Proteome of E. coli rnpA49 with the lon E240K suppressor versus the rnpA49 parent at 40 °C (rows 1–223 of 446)

The rnpA49 (R46H) allele of the RNase P protein subunit leaves E. coli unable to grow well at high temperature, because RNase P is required to mature tRNA 5' ends. A spontaneous suppressor with an E240K change in the Lon protease was compared with its rnpA49 parent at the restrictive temperature of 40 °C. Lon is thought to take part in turnover of the mutant RNase P protein.

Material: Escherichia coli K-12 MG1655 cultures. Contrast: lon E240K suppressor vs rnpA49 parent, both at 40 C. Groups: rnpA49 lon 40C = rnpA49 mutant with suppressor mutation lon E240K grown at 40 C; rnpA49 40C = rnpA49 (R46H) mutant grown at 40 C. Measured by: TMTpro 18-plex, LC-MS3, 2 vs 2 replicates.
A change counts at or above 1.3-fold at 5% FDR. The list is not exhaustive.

Of 1819 proteins tested, 191 were higher and 255 lower in “rnpA49 lon 40C” than in “rnpA49 40C”.

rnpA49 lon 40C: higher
* pyrB (Aspartate carbamoyltransferase catalytic subunit) [P0A786]	5.4×
* inaA (Protein InaA) [P27294]	5.3×
* ycgN (UPF0260 protein YcgN) [C4ZTM2]	4.8×
* rlhA (23S rRNA 5-hydroxycytidine C2501 synthase) [P76104]	4.5×
* yebV (Uncharacterized protein YebV) [P64503]	4.3×
* aidB (Putative acyl-CoA dehydrogenase AidB) [P33224]	4.3×
* pptA (Tautomerase PptA) [B1XDG9]	4×
* dps (DNA protection during starvation protein) [C4ZXY4]	3.4×
* insI1 (Transposase InsI for insertion sequence element IS30A) [P0CF88]	3.4×
* carA (Carbamoyl phosphate synthase small chain) [P0A6F1]	3.3×
* leuC (3-isopropylmalate dehydratase large subunit) [C4ZPZ5]	3.1×
* yeiR (Zinc chaperone YeiR) [P33030]	3.1×
* preT (NAD-dependent dihydropyrimidine dehydrogenase subunit PreT) [P76440]	3×
* yiaG (Uncharacterized HTH-type transcriptional regulator YiaG) [P0A9V5]	2.7×
* rnpA (Ribonuclease P protein component) [B1X9T2]	2.7×
* prpC (2-methylcitrate synthase) [P31660]	2.7×
* adhP (Alcohol dehydrogenase, propanol-preferring) [P39451]	2.7×
* preA (NAD-dependent dihydropyrimidine dehydrogenase subunit PreA) [P25889]	2.6×
* ilvG (Acetolactate synthase isozyme 2 large subunit) [P0DP90]	2.6×
* carB (Carbamoyl phosphate synthase large chain) [P00968]	2.5×
* ygiQ (UPF0313 protein YgiQ) [Q46861]	2.5×
* pqqU (Pyrroloquinoline quinone transporter) [P76115]	2.4×
* betA (Oxygen-dependent choline dehydrogenase) [B1XE52]	2.4×
* yjjV (Uncharacterized metal-dependent hydrolase YjjV) [P39408]	2.3×
* sfsB (Sugar fermentation stimulation protein B) [P0ACH1]	2.3×
* yjbJ (UPF0337 protein YjbJ) [P68206]	2.3×
* nmpC (Putative outer membrane porin protein NmpC) [P21420]	2.2×
* clpB (Chaperone protein ClpB) [P63284]	2.2×
* yoaA (ATP-dependent DNA helicase YoaA) [P76257]	2.2×
* yddB (Uncharacterized protein YddB) [P31827]	2.2×
* mepA (Penicillin-insensitive murein endopeptidase) [P0C0T5]	2.2×
* frmB (S-formylglutathione hydrolase FrmB) [B1XEU8]	2.1×
* gatZ (D-tagatose-1,6-bisphosphate aldolase subunit GatZ) [C4ZSH9]	2.1×
* hyi (Hydroxypyruvate isomerase) [P30147]	2.1×
* ykgF (Uncharacterized electron transport protein YkgF) [P77536]	2.1×
* fecE (Fe(3+) dicitrate transport ATP-binding protein FecE) [P15031]	2.1×
* nfsA (Oxygen-insensitive NADPH nitroreductase) [P17117]	2.1×
* ybjX (Uncharacterized protein YbjX) [P75829]	2.1×
* rnhB (Ribonuclease HII) [B1XD52]	2.1×
* trhO (tRNA uridine(34) hydroxylase) [B1X9G8]	2×
* fruB (Multiphosphoryl transfer protein) [P69811]	2×
* yqeF (Probable acetyl-CoA acetyltransferase) [Q46939]	2×
* yjjU (Uncharacterized protein YjjU) [P39407]	2×
* plaP (Low-affinity putrescine importer PlaP) [P0AA47]	2×
* phnO (Aminoalkylphosphonate N-acetyltransferase) [P16691]	2×
* proV (Glycine betaine/proline betaine transport system ATP-binding protein ProV) [P14175]	1.9×
* ybdR (Uncharacterized zinc-type alcohol dehydrogenase-like protein YbdR) [P77316]	1.9×
* insC4 (Transposase InsC for insertion element IS2H) [P0CF43]	1.9×
* ybiU (Uncharacterized protein YbiU) [P75791]	1.9×
* sufS (Cysteine desulfurase) [B1XFY8]	1.9×
* rsxC (Ion-translocating oxidoreductase complex subunit C) [B1XFU1]	1.9×
* prlF (Antitoxin PrlF) [P15373]	1.9×
* malQ (4-alpha-glucanotransferase) [P15977]	1.8×
* cynR (HTH-type transcriptional regulator CynR) [P27111]	1.8×
* ubiG (Ubiquinone biosynthesis O-methyltransferase) [B1X8C6]	1.8×
* yieH (6-phosphogluconate phosphatase) [P31467]	1.8×
* yfeK (Uncharacterized protein YfeK) [Q47702]	1.8×
* recR (Recombination protein RecR) [C4ZUS6]	1.8×
* ydeI (Uncharacterized protein YdeI) [P31130]	1.8×
* cadA (Inducible lysine decarboxylase) [P0A9H3]	1.8×
* prpB (2-methylisocitrate lyase) [P77541]	1.8×
* bluR (HTH-type transcriptional repressor BluR) [P75989]	1.7×
* yjbQ (UPF0047 protein YjbQ) [P0AF48]	1.7×
* fecR (Ferric citrate uptake sigma factor regulator FecR) [P23485]	1.7×
* zntR (HTH-type transcriptional regulator ZntR) [P0ACS5]	1.7×
* fruA (PTS system fructose-specific EIIB'BC component) [P20966]	1.7×
* ybjS (Uncharacterized protein YbjS) [P75821]	1.7×
* insL2 (Putative transposase InsL for insertion sequence element IS186B) [P0CF92]	1.7×
* tsgA (Protein TsgA) [C4ZUM0]	1.7×
* yafK (Putative L,D-transpeptidase YafK) [P0AA99]	1.7×
* gltD (Glutamate synthase [NADPH] small chain) [P09832]	1.7×
* acpH (Acyl carrier protein phosphodiesterase) [C4ZTG1]	1.7×
* nth (Endonuclease III) [P0AB83]	1.7×
* yqaB (Fructose-1-phosphate phosphatase YqaB) [P77475]	1.7×
* pyrD (Dihydroorotate dehydrogenase (quinone)) [P0A7E1]	1.7×
* paoC (Aldehyde oxidoreductase molybdenum-binding subunit PaoC) [P77489]	1.7×
* purT (Formate-dependent phosphoribosylglycinamide formyltransferase) [P33221]	1.7×
* paoB (Aldehyde oxidoreductase FAD-binding subunit PaoB) [P77324]	1.7×
* yfeX (Dye-decolorizing peroxidase YfeX) [P76536]	1.7×
* malZ (Maltodextrin glucosidase) [P21517]	1.6×
* ykgG (Uncharacterized protein YkgG) [P77433]	1.6×
* dnaK (Chaperone protein DnaK) [P0A6Y8]	1.6×
* queD (6-carboxy-5,6,7,8-tetrahydropterin synthase) [P65870]	1.6×
* ybhA (Pyridoxal phosphate phosphatase YbhA) [P21829]	1.6×
* groES (Co-chaperonin GroES) [C5A1D4]	1.6×
* sdaB (L-serine dehydratase 2) [P30744]	1.6×
* dhaM (PEP-dependent dihydroxyacetone kinase, phosphoryl donor subunit DhaM) [P37349]	1.6×
* mdtE (Multidrug resistance protein MdtE) [P37636]	1.6×
* sufD (Iron-sulfur cluster assembly protein SufD) [P77689]	1.6×
* pabA (Aminodeoxychorismate synthase component 2) [P00903]	1.6×
* waaF (Lipopolysaccharide heptosyltransferase 2) [P37692]	1.6×
* clsC (Cardiolipin synthase C) [P75919]	1.6×
* mcrB (Type IV methyl-directed restriction enzyme EcoKMcrB subunit) [P15005]	1.6×
* gltB (Glutamate synthase [NADPH] large chain) [P09831]	1.6×
* nfsB (Oxygen-insensitive NAD(P)H nitroreductase) [P38489]	1.6×
* ivy (Inhibitor of vertebrate lysozyme) [P0AD59]	1.6×
* ycjF (UPF0283 membrane protein YcjF) [C4ZV70]	1.6×
* purL (Phosphoribosylformylglycinamidine synthase) [P15254]	1.6×
* mdoB (Phosphoglycerol transferase I) [P39401]	1.6×
* yjjI (Uncharacterized protein YjjI) [P37342]	1.6×
* speC (Constitutive ornithine decarboxylase) [P21169]	1.5×
* mdaB (NADPH:quinone oxidoreductase MdaB) [P0AEY5]	1.5×
* sapD (Putrescine export system ATP-binding protein SapD) [P0AAH4]	1.5×
* mrdA (Peptidoglycan D,D-transpeptidase MrdA) [P0AD65]	1.5×
* ycjX (Ras-like GTPase YcjX) [P76046]	1.5×
* ybjD (Uncharacterized protein YbjD) [P75828]	1.5×
* ydbK (Probable pyruvate-flavodoxin oxidoreductase) [P52647]	1.5×
* hslV (ATP-dependent protease subunit HslV) [P0A7B8]	1.5×
* hslU (ATP-dependent protease ATPase subunit HslU) [P0A6H5]	1.5×
* ndh (Type II NADH:quinone oxidoreductase) [P00393]	1.5×
* cydA (Cytochrome bd-I ubiquinol oxidase subunit 1) [P0ABJ9]	1.5×

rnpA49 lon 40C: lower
* gatC (PTS system galactitol-specific EIIC component) [P69831]	10×
* ydiH (Uncharacterized protein YdiH) [P64476]	10×
* puuE (4-aminobutyrate aminotransferase PuuE) [P50457]	9.6×
* cirA (Colicin I receptor) [P17315]	4.9×
* bhsA (Multiple stress resistance protein BhsA) [P0AB40]	4.8×
* glcC (Glc operon transcriptional activator) [P0ACL5]	4.6×
* fepA (Ferrienterobactin receptor) [P05825]	4.5×
* puuD (Gamma-glutamyl-gamma-aminobutyrate hydrolase PuuD) [P76038]	4.3×
* cstA (Peptide transporter CstA) [P15078]	3.6×
* actP (Cation/acetate symporter ActP) [C5A160]	3.5×
* dctA (C4-dicarboxylate transport protein) [C4ZW75]	3.4×
* sdhC (Succinate dehydrogenase cytochrome b556 subunit) [P69054]	3.3×
* puuC (NADP/NAD-dependent aldehyde dehydrogenase PuuC) [P23883]	3.3×
* rsd (Regulator of sigma D) [B1XBZ8]	3.2×
* narK (Nitrate/nitrite antiporter NarK) [P10903]	3.2×
* putA (Bifunctional protein PutA) [P09546]	3.1×
* hisC (Histidinol-phosphate aminotransferase) [B1X6V8]	3×
* ygeW (Putative carbamoyltransferase YgeW) [Q46803]	2.9×
* dppC (Dipeptide transport system permease protein DppC) [P0AEG1]	2.9×
* lsrA (Autoinducer 2 import ATP-binding protein LsrA) [P77257]	2.8×
* galS (HTH-type transcriptional regulator GalS) [P25748]	2.8×
* hisF (Imidazole glycerol phosphate synthase subunit HisF) [B1X6W2]	2.8×
* ydcT (Uncharacterized ABC transporter ATP-binding protein YdcT) [P77795]	2.7×
* acs (Acetyl-coenzyme A synthetase) [P27550]	2.7×
* xdhD (Probable hypoxanthine oxidase XdhD) [Q46814]	2.7×
* obgE (GTPase ObgE/CgtA) [P42641]	2.6×
* gabT (4-aminobutyrate aminotransferase GabT) [P22256]	2.6×
* ydjY (Uncharacterized protein YdjY) [P76220]	2.5×
* entC (Isochorismate synthase EntC) [P0AEJ2]	2.5×
* hisG (ATP phosphoribosyltransferase) [P60757]	2.5×
* frlB (Fructoselysine 6-phosphate deglycase) [P0AC00]	2.5×
* hisH (Imidazole glycerol phosphate synthase subunit HisH) [P60595]	2.4×
* hisD (Histidinol dehydrogenase) [P06988]	2.4×
* lhgD (L-2-hydroxyglutarate dehydrogenase) [P37339]	2.4×
* astD (N-succinylglutamate 5-semialdehyde dehydrogenase) [B1XGK7]	2.4×
* ompF (Outer membrane porin F) [P02931]	2.4×
* gabD (Succinate-semialdehyde dehydrogenase [NADP(+)] GabD) [P25526]	2.4×
* mglB (D-galactose/methyl-galactoside binding periplasmic protein MglB) [P0AEE5]	2.4×
* uspF (Universal stress protein F) [P37903]	2.4×
* potF (Putrescine-binding periplasmic protein PotF) [P31133]	2.4×
* glaH (Glutarate 2-hydroxylase) [C4ZYR1]	2.3×
* hisB (Histidine biosynthesis bifunctional protein HisB) [P06987]	2.3×
* yagF (D-xylonate dehydratase YagF) [P77596]	2.3×
* mhpR (DNA-binding transcriptional activator MhpR) [P77569]	2.3×
* fadB (Fatty acid oxidation complex subunit alpha) [B1XAK8]	2.3×
* aldA (Lactaldehyde dehydrogenase) [P25553]	2.3×
* ebgA (Evolved beta-galactosidase subunit alpha) [P06864]	2.3×
* uacR (Putative uric acid sigma-54-dependent transcriptional regulator UacR) [Q46802]	2.3×
* ddpA (Probable D,D-dipeptide-binding periplasmic protein DdpA) [P76128]	2.3×
* yqjH (NADPH-dependent ferric-chelate reductase) [Q46871]	2.2×
* sdhA (Succinate dehydrogenase flavoprotein subunit) [P0AC41]	2.2×
* uxaC (Uronate isomerase) [P0A8G3]	2.2×
* ytfQ (Galactofuranose-binding protein YtfQ) [P39325]	2.2×
* narU (Nitrate/nitrite transporter NarU) [P37758]	2.2×
* sdhB (Succinate dehydrogenase iron-sulfur subunit) [P07014]	2.1×
* melA (Alpha-galactosidase) [P06720]	2.1×
* astC (Succinylornithine transaminase) [C4ZZA4]	2.1×
* ydeN (Uncharacterized sulfatase YdeN) [P77318]	2.1×
* hisI (Histidine biosynthesis bifunctional protein HisIE) [P06989]	2.1×
* xylF (D-xylose-binding periplasmic protein) [P37387]	2.1×
* nikA (Nickel-binding periplasmic protein) [P33590]	2.1×
* putP (Sodium/proline symporter) [P07117]	2.1×
* dppD (Dipeptide transport ATP-binding protein DppD) [P0AAG0]	2.1×
* argT (Lysine/arginine/ornithine-binding periplasmic protein) [P09551]	2.1×
* manZ (PTS system mannose-specific EIID component) [P69805]	2.1×
* ansB (L-asparaginase 2) [P00805]	2×
* rseA (Anti-sigma-E factor RseA) [P0AFX7]	2×
* astA (Arginine N-succinyltransferase) [P0AE37]	2×
* treA (Periplasmic trehalase) [C4ZTN8]	2×
* aceA (Isocitrate lyase) [P0A9G6]	2×
* hisA (1-(5-phosphoribosyl)-5-[(5-phosphoribosylamino)methylideneamino] imidazole-4-carboxamide isomerase) [P10371]	2×
* narY (Respiratory nitrate reductase 2 beta chain) [P19318]	2×
* ynjE (Thiosulfate sulfurtransferase YnjE) [P78067]	1.9×
* astB (N-succinylarginine dihydrolase) [P76216]	1.9×
* tnaA (Tryptophanase) [B1X9T7]	1.9×
* gltA (Citrate synthase) [P0ABH7]	1.9×
* tehB (Tellurite methyltransferase) [P25397]	1.9×
* lldD (L-lactate dehydrogenase) [P33232]	1.9×
* sucD (Succinate--CoA ligase [ADP-forming] subunit alpha) [P0AGE9]	1.9×
* narZ (Respiratory nitrate reductase 2 alpha chain) [P19319]	1.9×
* bioD2 (ATP-dependent dethiobiotin synthetase BioD 2) [P0A6E9]	1.9×
* fadH (2,4-dienoyl-CoA reductase [(2E)-enoyl-CoA-producing]) [P42593]	1.9×
* oppA (Periplasmic oligopeptide-binding protein OppA) [P23843]	1.9×
* ygeY (Uncharacterized protein YgeY) [P65807]	1.9×
* ugpB (sn-glycerol-3-phosphate-binding periplasmic protein UgpB) [P0AG80]	1.9×
* frdA (Fumarate reductase flavoprotein subunit) [P00363]	1.9×
* bcsB (Cyclic di-GMP-binding protein) [P37652]	1.9×
* glpT (Glycerol-3-phosphate transporter) [P08194]	1.9×
* nuoL (NADH-quinone oxidoreductase subunit L) [P33607]	1.9×
* ytfJ (Uncharacterized protein YtfJ) [P39187]	1.8×
* ggt (Glutathione hydrolase proenzyme) [P18956]	1.8×
* mdh (Malate dehydrogenase) [C4ZSX4]	1.8×
* dppA (Dipeptide-binding protein) [P23847]	1.8×
* srlD (Sorbitol-6-phosphate 2-dehydrogenase) [P05707]	1.8×
* yagE (Putative 2-dehydro-3-deoxy-D-gluconate aldolase YagE) [P75682]	1.8×
* sucC (Succinate--CoA ligase [ADP-forming] subunit beta) [P0A836]	1.8×
* ydcS (Bifunctional polyhydroxybutyrate synthase / ABC transporter periplasmic binding protein) [P76108]	1.8×
* dadA (D-amino acid dehydrogenase) [C4ZTN0]	1.8×
* efeO (Iron uptake system component EfeO) [P0AB24]	1.8×
* phoU (Phosphate-specific transport system accessory protein PhoU) [P0A9K7]	1.8×
* ilvC (Ketol-acid reductoisomerase (NADP(+))) [C4ZZ44]	1.8×
* aspA (Aspartate ammonia-lyase) [P0AC38]	1.8×
* fadJ (Fatty acid oxidation complex subunit alpha) [C4ZVN2]	1.8×
* treB (PTS system trehalose-specific EIIBC component) [P36672]	1.8×
* ygjR (Uncharacterized oxidoreductase YgjR) [P42599]	1.8×
* fdhE (Protein FdhE) [B1XB59]	1.8×
* dppF (Dipeptide transport ATP-binding protein DppF) [P37313]	1.8×
* aceB (Malate synthase A) [P08997]	1.8×
* ompA (Outer membrane protein A) [P0A910]	1.8×
* yegU (Uncharacterized protein YegU) [P76418]	1.8×
* mdtK (Multidrug resistance protein MdtK) [B1XFX3]	1.8×
* asnA (Aspartate--ammonia ligase) [B1X9X2]	1.7×

The RNase P protein subunit RnpA is higher in the suppressor, in line with reduced Lon-dependent degradation of the mutant protein. As at the permissive temperature, PyrB, CarA and CarB rise while the putrescine utilization enzymes PuuC, PuuD and PuuE fall, together with the iron-uptake receptors FepA and CirA and the siderophore enzyme EntC. The suppressor arose spontaneously, so other mutations could contribute.